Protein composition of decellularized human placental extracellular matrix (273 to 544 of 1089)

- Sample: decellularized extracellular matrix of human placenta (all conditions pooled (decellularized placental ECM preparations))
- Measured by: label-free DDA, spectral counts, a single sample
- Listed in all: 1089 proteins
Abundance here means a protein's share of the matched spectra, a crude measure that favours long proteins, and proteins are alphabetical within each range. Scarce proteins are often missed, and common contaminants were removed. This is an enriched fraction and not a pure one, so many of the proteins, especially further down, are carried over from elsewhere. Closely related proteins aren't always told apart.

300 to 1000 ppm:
ACTR3: usual location: cytoplasm and cytoskeleton; AEBP1: usual location: secreted and cytoplasm; AGT: usual location: secreted; AK3: usual location: mitochondrion; ANXA3; AP2A2: usual location: cell membrane and membrane; AP2B1: usual location: cell membrane and membrane; AP2M1: usual location: cell membrane and membrane; APOA1: usual location: secreted; APOA4: usual location: secreted; APPL1: usual location: early endosome membrane and nucleus; ARF1: usual location: Golgi and synapse; ARHGAP1: usual location: cytoplasm; ARPC2: usual location: cytoplasm and cytoskeleton; ATAD3A: usual location: mitochondrion; ATP2B4: usual location: cell membrane and cell projection; ATP5PB: usual location: mitochondrion; BANF1: usual location: nucleus and chromosome; BCAP31: usual location: endoplasmic reticulum; C5: usual location: secreted and target cell membrane; C9: usual location: secreted and target cell membrane; CAND1: usual location: cytoplasm and nucleus; CAPZA2; CCT3: usual location: cytoplasm; CCT4: usual location: cytoplasm and melanosome; CCT6A: usual location: cytoplasm.
CCT8: usual location: cytoplasm and cytoskeleton; CD36: usual location: cell membrane and membrane raft; CD59: usual location: cell membrane and secreted; CDC42: usual location: cell membrane and cytoplasm; CFL1: usual location: nucleus and cytoplasm; CLTA: usual location: cytoplasmic vesicle membrane and membrane; CLTB: usual location: cytoplasmic vesicle membrane and membrane; CNN1; CNN3; COL5A2: usual location: secreted and extracellular space; COL5A3: usual location: secreted and extracellular space; COLGALT1: usual location: endoplasmic reticulum; COPB1: usual location: cytoplasm and Golgi; COPB2: usual location: cytoplasm and cytosol; COX4I1: usual location: mitochondrion; COX6C: usual location: mitochondrion; CP: usual location: secreted; CRISPLD2: usual location: secreted; CSE1L: usual location: cytoplasm and nucleus; CSRP2: usual location: nucleus; CTSG: usual location: cell membrane and cytoplasmic granule; CYB5R3: usual location: endoplasmic reticulum and mitochondrion; DARS1: usual location: cytoplasm and cytosol; DCTN1: usual location: cytoplasm and cytoskeleton; DDOST: usual location: endoplasmic reticulum; DDX1: usual location: nucleus and cytoplasm.
DDX39B: usual location: nucleus and cytoplasm; DHX15: usual location: nucleus and nucleolus; DHX9: usual location: nucleus and nucleoplasm; DLAT: usual location: mitochondrion; DLG1: usual location: cell membrane and basolateral cell membrane; DNAJC13: usual location: early endosome and early endosome membrane; DPT: usual location: secreted and extracellular space; DYNLL1: usual location: cytoplasm and cytoskeleton; ECH1: usual location: mitochondrion and peroxisome; ECM1: usual location: secreted and extracellular space; EGFL7: usual location: secreted and extracellular space; EIF3B: usual location: cytoplasm and stress granule; EIF3D: usual location: cytoplasm; EIF4A1: usual location: cytoplasm and perinuclear region; EIF4G1: usual location: cytoplasm and nucleus; ENDOU: usual location: secreted; EPB41L3: usual location: cytoplasm and cytoskeleton; ERP44: usual location: endoplasmic reticulum; FARP1: usual location: cell membrane and synapse; FERMT2: usual location: cytoplasm and cell cortex; FLNC: usual location: cytoplasm and membrane; FLT1: usual location: cell membrane and endosome; FSCN1: usual location: cytoplasm and cytosol; FUBP1: usual location: nucleus; GAPDH: usual location: cytoplasm and cytosol; GCN1: usual location: cytoplasm.
GFPT1; GLUD1: usual location: mitochondrion and endoplasmic reticulum; GNB1; H1-0: usual location: nucleus and chromosome; H2AC7: usual location: nucleus and chromosome; H2AZ1: usual location: nucleus and chromosome; H2BC11: usual location: nucleus and chromosome; HADHB: usual location: mitochondrion and endoplasmic reticulum; HBA1; HBG2; HIP1: usual location: cytoplasm and nucleus; HK1: usual location: mitochondrion and cytoplasm; HNRNPA1: usual location: nucleus and cytoplasm; HNRNPH1: usual location: nucleus and nucleoplasm; HNRNPR: usual location: nucleus and microsome; HRG: usual location: secreted; HSD11B2: usual location: microsome and endoplasmic reticulum; HSD17B1: usual location: cytoplasm; HSD17B2: usual location: endoplasmic reticulum; HSPA4: usual location: cytoplasm; HSPA5: usual location: endoplasmic reticulum and melanosome; HTRA1: usual location: cell membrane and secreted; HUWE1: usual location: cytoplasm and nucleus; HYOU1: usual location: endoplasmic reticulum; IARS1: usual location: cytoplasm and cytosol; IGHA1: usual location: secreted and cell membrane.
IGLC2: usual location: secreted and cell membrane; ILVBL: usual location: endoplasmic reticulum; IMMT: usual location: mitochondrion; JUP: usual location: cell junction and adherens junction; KCTD12: usual location: presynaptic cell membrane and postsynaptic cell membrane; KHSRP: usual location: nucleus and cytoplasm; KIF5B: usual location: cytoplasm and cytoskeleton; KNG1: usual location: secreted and extracellular space; KTN1: usual location: endoplasmic reticulum; LGALS3: usual location: cytoplasm and nucleus; LIMS1: usual location: cell junction and focal adhesion; LMAN1: usual location: endoplasmic reticulum and Golgi; LMCD1: usual location: cytoplasm and nucleus; LYN: usual location: cell membrane and nucleus; MFGE8: usual location: membrane and secreted; MMRN1: usual location: secreted; MPO: usual location: lysosome; MRC1: usual location: endosome membrane and cell membrane; MYADM: usual location: membrane; MYL12A; MYLK: usual location: cytoplasm and cell projection; MYO1E: usual location: cytoplasm and cytoskeleton; MYZAP: usual location: cytoplasm and cytoskeleton; NCL: usual location: nucleus and nucleolus; NDUFB10: usual location: mitochondrion; NDUFS1: usual location: mitochondrion.
NDUFS2: usual location: mitochondrion; NONO: usual location: nucleus and nucleolus; NT5E: usual location: cell membrane; OGDH: usual location: mitochondrion and nucleus; OPA1: usual location: mitochondrion; PABPC1: usual location: cytoplasm and stress granule; PACSIN2: usual location: cytoplasm and cytoskeleton; PACSIN3: usual location: cytoplasm and cell membrane; PAPPA: usual location: secreted; PARP1: usual location: chromosome and nucleus; PDIA3: usual location: endoplasmic reticulum and melanosome; PDLIM5: usual location: postsynaptic density and presynapse; PFKL: usual location: cytoplasm; PFN1: usual location: cytoplasm and cytoskeleton; PGK1: usual location: cytoplasm and cytosol; PI4KA: usual location: cytoplasm and cell membrane; PML: usual location: nucleus and nucleoplasm; PPP1CB: usual location: cytoplasm and nucleus; PRG2: usual location: secreted and cytoplasmic vesicle; PSMC6: usual location: cytoplasm and nucleus; PSMD11: usual location: nucleus and cytoplasm; PTBP1: usual location: nucleus; PXDN: usual location: secreted and extracellular space; PZP: usual location: secreted; QARS1: usual location: cytoplasm and cytosol; RAB11B: usual location: recycling endosome membrane and cytoplasmic vesicle.
RAB2A: usual location: endoplasmic reticulum and melanosome; RAB7A: usual location: cytoplasmic vesicle and phagosome membrane; RAC1: usual location: cell membrane and melanosome; RAD23B: usual location: nucleus and cytoplasm; RAD50: usual location: nucleus and chromosome; RALY: usual location: nucleus; RANBP2: usual location: nucleus and nuclear pore complex; RAP1B: usual location: cell membrane and cytoplasm; RARS1: usual location: cytoplasm and cytosol; RHOA: usual location: cell membrane and cytoplasm; RPL10: usual location: cytoplasm; RPL11: usual location: nucleus and nucleolus; RPL13: usual location: cytoplasm; RPL13A: usual location: cytoplasm; RPL14: usual location: cytoplasm; RPL15: usual location: cytoplasm; RPL17: usual location: cytoplasm; RPL18: usual location: cytoplasm and cytosol; RPL19: usual location: cytoplasm; RPL22: usual location: cytoplasm; RPL23: usual location: cytoplasm; RPL24: usual location: cytoplasm; RPL27A: usual location: cytoplasm; RPL28: usual location: cytoplasm; RPL7A: usual location: cytoplasm; RPL8: usual location: cytoplasm.
RPL9: usual location: cytoplasm; RPN2: usual location: endoplasmic reticulum; RPS11: usual location: cytoplasm and nucleus; RPS14: usual location: cytoplasm and nucleus; RPS15A: usual location: cytoplasm and nucleus; RPS16: usual location: cytoplasm and nucleus; RPS2: usual location: cytoplasm and nucleus; RPS6: usual location: cytoplasm and nucleus; RPS7: usual location: cytoplasm and cytoskeleton; RPS8: usual location: cytoplasm and membrane; RPS9: usual location: cytoplasm and nucleus; RPSA: usual location: cell membrane and cytoplasm; RTN4: usual location: endoplasmic reticulum and cell membrane; SAR1A: usual location: endoplasmic reticulum and Golgi; SEC22B: usual location: endoplasmic reticulum and Golgi; SEC23A: usual location: cytoplasmic vesicle and copii-coated vesicle membrane; SEC31A: usual location: cytoplasm and cytoplasmic vesicle; SEC61A1: usual location: endoplasmic reticulum; SEPTIN2: usual location: cytoplasm and cytoskeleton; SEPTIN9: usual location: cytoplasm and cytoskeleton; SERPINB9: usual location: cytoplasm; SERPIND1; SERPINF2: usual location: secreted; SET: usual location: cytoplasm and cytosol; SFXN3: usual location: mitochondrion; SLC25A3: usual location: mitochondrion.
SLC25A5: usual location: mitochondrion and membrane; SMC3: usual location: nucleus and chromosome; SND1: usual location: cytoplasm and nucleus; SNRPD3: usual location: cytoplasm and cytosol; SNX2: usual location: early endosome membrane and cell projection; SNX3: usual location: early endosome and cytoplasmic vesicle; SNX6: usual location: early endosome and early endosome membrane; SORBS1: usual location: cell junction and adherens junction; SORBS2: usual location: cytoplasm and perinuclear region; SPTLC3: usual location: endoplasmic reticulum; SRI: usual location: cytoplasm and sarcoplasmic reticulum membrane; SSR4: usual location: endoplasmic reticulum; ST13P5: usual location: cytoplasm; STAB1: usual location: membrane; STT3A: usual location: endoplasmic reticulum; STT3B: usual location: endoplasmic reticulum; SUN2: usual location: nucleus and endosome membrane; TES: usual location: cytoplasm and cell junction; TF: usual location: secreted; TIMP3: usual location: secreted and extracellular space; TJP1: usual location: cell membrane and cell junction; TMED10: usual location: endoplasmic reticulum and Golgi; TMOD3: usual location: cytoplasm and cytoskeleton; TNS3: usual location: cell junction and focal adhesion; TPPP3: usual location: cytoplasm and cytoskeleton; TRIM25: usual location: cytoplasm and stress granule.
TUBB4B: usual location: cytoplasm and cytoskeleton; UFL1: usual location: endoplasmic reticulum and cytoplasm; UQCRC2: usual location: mitochondrion; USO1: usual location: cytoplasm and cytosol; USP9X: usual location: cytoplasm and cytosol; UTRN: usual location: postsynaptic cell membrane and cytoplasm; VASP: usual location: cytoplasm and cytoskeleton; VDAC3: usual location: mitochondrion and membrane; VPS35: usual location: cytoplasm and membrane; VWA1: usual location: secreted and extracellular space; WDR1: usual location: cytoplasm and cytoskeleton; XPO1: usual location: cytoplasm and nucleus; XRCC6: usual location: nucleus and chromosome; YWHAZ: usual location: cytoplasm and melanosome; ZYX: usual location: cytoplasm and cytoskeleton.

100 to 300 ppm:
ATP5PO: usual location: mitochondrion; CCT7: usual location: cytoplasm; CORO1C: usual location: cell membrane and cell projection; CRIP2; EGFLAM: usual location: secreted and extracellular space; EHD4: usual location: early endosome membrane and recycling endosome membrane; HBB; ILF3: usual location: nucleus and nucleolus; MT-CO2: usual location: mitochondrion; PRDX2: usual location: cytoplasm; PRKAA1: usual location: cytoplasm and nucleus; PRPF8: usual location: nucleus; ROCK2: usual location: cytoplasm and cell membrane; RPL10A: usual location: cytoplasm; RPL26: usual location: cytoplasm; RPL34: usual location: cytoplasm and cytosol; RPL37A: usual location: cytoplasm; RPS13: usual location: cytoplasm and nucleus; RTCB: usual location: nucleus and cytoplasm; SEPTIN8: usual location: cytoplasm and cytoskeleton; SLC25A13: usual location: mitochondrion; SLC25A24: usual location: mitochondrion.
TNPO1: usual location: cytoplasm and nucleus.